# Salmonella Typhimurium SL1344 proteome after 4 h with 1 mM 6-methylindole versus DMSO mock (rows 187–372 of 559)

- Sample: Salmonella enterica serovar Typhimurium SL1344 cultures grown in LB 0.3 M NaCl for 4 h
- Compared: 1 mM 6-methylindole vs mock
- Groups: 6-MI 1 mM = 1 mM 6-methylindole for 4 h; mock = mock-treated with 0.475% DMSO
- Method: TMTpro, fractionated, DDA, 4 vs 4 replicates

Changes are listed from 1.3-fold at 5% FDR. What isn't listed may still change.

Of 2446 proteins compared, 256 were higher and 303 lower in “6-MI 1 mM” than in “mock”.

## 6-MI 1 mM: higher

| Gene name | Description | Fold change | q |
| --- | --- | --- | --- |
| otsA | Trehalose-6-phosphate synthase | 1.6x | 0.0001 |
| fepA | ferrienterobactin receptor precursor | 1.6x | 0.0009 |
| chaB | cation transport regulator ChaB | 1.6x | 0.02 |
| ygaM | conserved hypothetical protein | 1.6x | 0.002 |
| eco | Ecotin precursor. | 1.6x | 0.0003 |
| gdhA | NADP-specific glutamate dehydrogenase | 1.6x | 0.0001 |
| mdlB | hypothetical ABC transporter ATP-binding membrane protein | 1.6x | 0.02 |
| cueO | possible multicopper oxidase precursor | 1.6x | 0.001 |
| fadE | possible acyl-CoA dehydrogenase | 1.6x | 0.005 |
| acs | acetyl-coenzyme A synthetase | 1.6x | 0.0002 |
| dadA | D-amino acid dehydrogenase small subunit | 1.6x | 0.002 |
| nifJ | pyruvate | 1.6x | 0.003 |
| ydcI | hypothetical LysR-family transcriptional regulatory protein | 1.6x | 0.0006 |
| purA | adenylosuccinate synthetase | 1.6x | 0.0001 |
| ycfQ | hypothetical TetR-family regulatory protein | 1.6x | 0.004 |
| FQ312003.1_prot_CBW17881.1_1786 | hypothetical acetyltransferase | 1.6x | 0.002 |
| nemA | N-ethylmaleimide reductase | 1.6x | 0.0006 |
| chaA | hypothetical calcium/proton antiporter | 1.6x | 0.01 |
| alr-a | Alanine racemase | 1.6x | 0.006 |
| deoD | purine nucleoside phosphorylase | 1.6x | 0.0002 |
| mdaB | hypothetical oxidoreductase | 1.6x | 0.0006 |
| cyoB | cytochrome o ubiquinol oxidase subunit I | 1.6x | 0.004 |
| aceA | isocitrate lyase | 1.6x | 0.0009 |
| FQ312003.1_prot_CBW17585.1_1489 | hypothetical hydrolase | 1.6x | 0.0008 |
| miaA | tRNA delta-2-isopentenylpyrophosphate (IPP) transferase | 1.6x | 0.003 |
| ubiC | chorismate lyase | 1.6x | 0.0007 |
| iscS | Cysteine desulfurase | 1.6x | 0.0004 |
| gntT | high-affinity gluconate transporter | 1.6x | 0.01 |
| malE | periplasmic maltose-binding protein | 1.6x | 0.001 |
| fadH | 2,4-dienoyl-CoA reductase | 1.6x | 0.003 |
| yghA | possible oxidoreductase | 1.5x | 0.0003 |
| aceE | pyruvate dehydrogenase E1 component | 1.5x | 0.0003 |
| gltA | citrate synthase | 1.5x | 0.0003 |
| ybdK | conserved hypothetical protein | 1.5x | 0.006 |
| yadF | carbonic anhydrase | 1.5x | 0.005 |
| ytfJ | hypothetical exported protein | 1.5x | 0.007 |
| adi | arginine decarboxylase | 1.5x | 0.006 |
| yciR | conserved hypothetical protein | 1.5x | 0.006 |
| ygdI | possible lipoprotein | 1.5x | 0.0006 |
| aceB | malate synthase A | 1.5x | 0.0007 |
| ybeL | conserved hypothetical protein | 1.5x | 0.0006 |
| ybiO | hypothetical membrane protein | 1.5x | 0.007 |
| yihX | hypothetical haloacid dehalogenase-like hydrolase | 1.5x | 0.0005 |
| ypfG | hypothetical exported protein | 1.5x | 0.005 |
| bfr | bacterioferritin | 1.5x | 0.006 |
| ybgS | hypothetical exported protein | 1.5x | 0.004 |
| sodCb | copper-zinc superoxide dismutase | 1.5x | 0.0009 |
| ptsI | phosphoenolpyruvate-protein phosphotransferase (ec 2.7.3.9) (phos | 1.5x | 0.0003 |
| ymfB | hypothetical mutT family protein | 1.5x | 0.0009 |
| yhbW | possible monooxygenase | 1.5x | 0.005 |
| FQ312003.1_prot_CBW17553.1_1457 | hypothetical exported protein | 1.5x | 0.006 |
| elaB | conserved hypothetical protein | 1.5x | 0.004 |
| blc | hypothetical lipoprotein | 1.5x | 0.001 |
| ybhF | hypothetical ABC transporter ATP-binding protein | 1.5x | 0.0009 |
| grxB | glutaredoxin 2 | 1.5x | 0.0004 |
| argDb | acetylornithine aminotransferase | 1.5x | 0.001 |
| aceF | dihydrolipoamide acetyltransferase component (E2) of pyruvate dehydrogenase | 1.5x | 0.0005 |
| mtlD | mannitol-1-phosphate dehydrogenase | 1.5x | 0.0007 |
| pykF | pyruvate kinase | 1.5x | 0.0004 |
| yfcG | hypothetical glutathione-S transferase | 1.5x | 0.0007 |
| slsA | conserved hypothetical protein | 1.5x | 0.0005 |
| tktB | transketolase 2 | 1.5x | 0.0007 |
| ybhO | hypothetical phospholipase | 1.5x | 0.007 |
| yliJ | glutathione s-transferase family protein | 1.5x | 0.0005 |
| pfkB | 6-phosphofructokinase isozyme | 1.5x | 0.0009 |
| yeaG | conserved hypothetical protein | 1.5x | 0.0009 |
| fumC | Fumarate hydratase class II | 1.4x | 0.0006 |
| sufS | hypothetical amintransferase | 1.4x | 0.005 |
| yceA | conserved hypothetical protein | 1.4x | 0.03 |
| yjdC | hypothetical transcriptional regulator | 1.4x | 0.001 |
| cyoA | cytochrome o ubiquinol oxidase subunit II | 1.4x | 0.002 |
| FQ312003.1_prot_CBW19739.1_3649 | hypothetical sugar kinase | 1.4x | 0.008 |
| ybiV(1) | conserved hypothetical protein | 1.4x | 0.001 |
| yedJ | conserved hypothetical protein | 1.4x | 0.005 |
| ldcC | lysine decarboxylase | 1.4x | 0.002 |
| znuA | high-affinity zinc uptake system periplasmic binding protein | 1.4x | 0.003 |
| tesA | acyl-coA thioesterase I | 1.4x | 0.04 |
| yddE | conserved hypothetical protein | 1.4x | 0.03 |
| FQ312003.1_prot_CBW16455.1_355 | probable terminal oxidase subunit I | 1.4x | 0.04 |
| ppiA | peptidyl-prolyl cis-trans isomerase | 1.4x | 0.004 |
| yjbQ | conserved hypothetical protein | 1.4x | 0.001 |
| hslT | heat shock protein A | 1.4x | 0.002 |
| treR | trehalose operon repressor | 1.4x | 0.008 |
| ygaU | conserved hypothetical protein | 1.4x | 0.01 |
| adhC | alcohol dehydrogenase class III (ec 1.1.1.1) (glutathione-dependent formaldehyde deh | 1.4x | 0.0004 |
| FQ312003.1_prot_CBW17855.1_1760 | phosphotransferase enzyme II, D component | 1.4x | 0.007 |
| modE | hypothetical molybdenum transport protein ModE | 1.4x | 0.0006 |
| nuoC | NADH dehydrogenase I chain C | 1.4x | 0.0003 |
| yjbJ | conserved hypothetical protein | 1.4x | 0.01 |
| udp | uridine phosphorylase | 1.4x | 0.001 |
| fadJ | hypothetical fatty acid oxidation complex alph | 1.4x | 0.001 |
| ybiH | hypothetical tetR-family transcriptional regulator | 1.4x | 0.005 |
| tesB | acyl-CoA thioesterase II | 1.4x | 0.003 |

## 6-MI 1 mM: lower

| Id | Protein name | Fold change | q |
| --- | --- | --- | --- |
| cydA | cytochrome d ubiquinol oxidase subunit I | 2.1x | 0.0004 |
| ompD | Outer membrane protein | 2.1x | 0.0001 |
| udg | UDP-glucose 6-dehydrogenase | 2.1x | 0.0002 |
| cbiA | Cobyrinic acid A,C-diamide synthase. | 2.1x | 0.007 |
| FQ312003.1_prot_CBW19660.1_3570 | hypothetical phosphosugar-binding protein | 2x | 0.002 |
| cbiH | precorrin-3 C17-methyltransferase | 2x | 0.0004 |
| FQ312003.1_prot_CBW19287.1_3196 | methyl-accepting chemotaxis protein II | 2x | 0.0002 |
| glpC | anaerobic glycerol-3-phosphate dehydrogenase subunit C | 2x | 3e-05 |
| cstAb | probable carbon starvation protein | 2x | 0.001 |
| FQ312003.1_prot_CBW19324.1_3233 | PTS system fructose-specific EIIbc component | 2x | 0.005 |
| flgI | Flagellar P-ring protein precursor | 2x | 0.0001 |
| fliB | lysine-N-methylase (ec 2.1.1.-) (lysine N-methyltransferase) | 2x | 5e-05 |
| FQ312003.1_prot_CBW18371.1_2277 | conserved hypothetical protein | 2x | 0.002 |
| motB | motility protein B | 2x | 0.0005 |
| fliM | flagellar motor switch protein FliM | 2x | 0.0001 |
| cbiC | precorrin-8X methylmutase | 2x | 0.0004 |
| bioDb | Dethiobiotin synthetase | 2x | 0.01 |
| FQ312003.1_prot_CBW18044.1_1949 | capsid related protein | 1.9x | 0.02 |
| yfeC | conserved hypothetical protein | 1.9x | 0.003 |
| comE1 | competence gene-DNA binding and transport | 1.9x | 0.02 |
| FQ312003.1_prot_CBW20483.1_4397 | ornithine carbamoyltransferase | 1.9x | 8e-05 |
| cheW | purine binding chemotaxis protein | 1.9x | 0.0001 |
| cbiT | precorrin-8W decarboxylase | 1.9x | 0.0004 |
| aer | aerotaxis receptor protein | 1.9x | 0.001 |
| tcp | methyl-accepting chemotaxis citrate transducer | 1.9x | 0.0003 |
| rnk | regulator of nucleoside diphosphate kinase | 1.9x | 0.0004 |
| ompW | hypothetical outer membrane protein | 1.9x | 0.0004 |
| pgtB | phosphoglycerate transport system sensor protein PgtB | 1.9x | 0.002 |
| FQ312003.1_prot_CBW17967.1_1872 | hypothetical exported protein | 1.9x | 0.0005 |
| dcuB | anaerobic C4-dicarboxylate transporter | 1.9x | 8e-05 |
| FQ312003.1_prot_CBW20328.1_4241 | hypothetical anaerobic dimethyl sulfoxide reductase chain | 1.9x | 0.0002 |
| sbp | periplasmic sulphate binding protein | 1.9x | 0.005 |
| pduP | hypothetical CoA-dependent proprionaldehyde dehydrogenase | 1.8x | 0.02 |
| FQ312003.1_prot_CBW20481.1_4395 | hypothetical transcriptional regulator | 1.8x | 0.003 |
| pyrI | aspartate carbamoyltransferase regulatory subunit | 1.8x | 0.002 |
| aroQ | chorismate mutase | 1.8x | 0.01 |
| cheA | chemotaxis protein CheA | 1.8x | 0.0003 |
| ccmG2 | cytochrome C-type biogenesis protein | 1.8x | 0.0008 |
| HE654724.1_prot_CCF76766.1_58 | putative carbonic anhydrase | 1.8x | 5e-05 |
| ydjN | hypothetical sodium:dicarboxylate symporter | 1.8x | 0.002 |
| hypD | hydrogenase isoenzymes formation protein HypD | 1.8x | 0.0003 |
| allA | ureidoglycolate hydrolase | 1.8x | 0.006 |
| ccmE2 | protoheme transport protein | 1.8x | 0.003 |
| nupG | nucleoside permease nupg (nucleoside-transport system protein) | 1.8x | 0.001 |
| frdB | fumarate reductase, iron-sulfur protein | 1.8x | 9e-05 |
| pmrF | hypothetical lipopolysaccharide modification protein | 1.8x | 0.0009 |
| sdaB | L-serine dehydratase 2 (L-serine deaminase 2) | 1.8x | 0.0005 |
| yfbE | hypothetical lipopolysaccharide biosynthesis protein | 1.7x | 0.0002 |
| pspE | bacteriophage shock protein E precursor | 1.7x | 0.0003 |
| cheR | chemotaxis protein methyltransferase | 1.7x | 0.006 |
| traT | conjugative transfer, surface exclusion protein | 1.7x | 0.003 |
| pgtE | outer membrane protease E | 1.7x | 0.003 |
| arnT | melittin resistance protein PqaB | 1.7x | 0.001 |
| cydB | cytochrome d ubiquinol oxidase subunit II | 1.7x | 0.004 |
| basS | two-component sensor kinase | 1.7x | 0.001 |
| frdC | fumarate reductase complex subunit C | 1.7x | 0.01 |
| cheZ | chemotaxis protein CheZ | 1.7x | 0.005 |
| yijP | hypothetical membrane protein | 1.7x | 0.0007 |
| btuB | vitamin B12 receptor protein | 1.7x | 0.0007 |
| FQ312003.1_prot_CBW20095.1_4008 | hypothetical protein | 1.7x | 0.004 |
| FQ312003.1_prot_CBW19225.1_3133 | methyl-accepting chemotaxis protein | 1.7x | 0.0002 |
| fliI | flagellum-specific ATP synthase | 1.7x | 0.0009 |
| hypE | hydrogenase isoenzymes formation protein HypE | 1.7x | 0.0002 |
| yhbU | hypothetical protease | 1.7x | 0.03 |
| yidE | hypothetical membrane protein | 1.6x | 0.002 |
| FQ312003.1_prot_CBW20482.1_4396 | hypothetical membrane protein | 1.6x | 0.02 |
| pagP | antimicrobial peptide resistance and lipid A acylation protein | 1.6x | 0.02 |
| fliL | flagella biosynthesis protein | 1.6x | 0.0003 |
| ycgR | conserved hypothetical protein | 1.6x | 0.02 |
| uppS | undecaprenyl pyrophosphate synthetase | 1.6x | 0.001 |
| glpA | anaerobic glycerol-3-phosphate dehydrogenase subunit A | 1.6x | 0.0001 |
| FQ312003.1_prot_CBW19832.1_3743 | hypothetical glycosyl hydrolase | 1.6x | 0.03 |
| frdA | fumarate reductase, flavoprotein subunit | 1.6x | 0.0002 |
| cheB | Chemotaxis response regulator protein-glutamate methylesterase | 1.6x | 0.001 |
| mglB | D-galactose-binding periplasmic protein precursor | 1.6x | 0.0006 |
| trg | methyl-accepting chemotaxis protein III (mcp-iii) (ribose and galactose chemoreceptor protein) | 1.6x | 0.003 |
| FQ312003.1_prot_CBW20215.1_4128 | conserved hypothetical protein | 1.6x | 0.03 |
| FQ312003.1_prot_CBW19229.1_3137 | hypothetical protein | 1.6x | 0.007 |
| yghJ | hypothetical protein | 1.6x | 0.001 |
| FQ312003.1_prot_CBW20521.1_4435 | hypothetical inner membrane protein | 1.6x | 0.0005 |
| asrC | anaerobic sulfite reductase subunit C | 1.6x | 0.001 |
| glpB | Anaerobic glycerol-3-phosphate dehydrogenase subunit B | 1.6x | 0.0004 |
| basR | two-component response regulator | 1.6x | 0.0006 |
| mdoB | hypothetical phosphoglycerol transferase | 1.6x | 0.0005 |
| yjdB | hypothetical membrane protein | 1.6x | 0.003 |
| nanA | N-acetylneuraminate lyase | 1.6x | 0.0004 |
| FQ312003.1_prot_CBW18058.1_1963 | predicted bacteriophage protein | 1.5x | 0.02 |
| srfA | virulence protein | 1.5x | 0.003 |
| exuT | hexuronate transporter | 1.5x | 0.007 |
| cstAa | carbon starvation protein A | 1.5x | 0.003 |
| cheM | methyl-accepting chemotaxis protein II | 1.5x | 0.0005 |
| sgaB | hypothetical PTS system IIB protein | 1.5x | 0.05 |
| narQ | nitrate/nitrite sensor protein NarQ | 1.5x | 0.003 |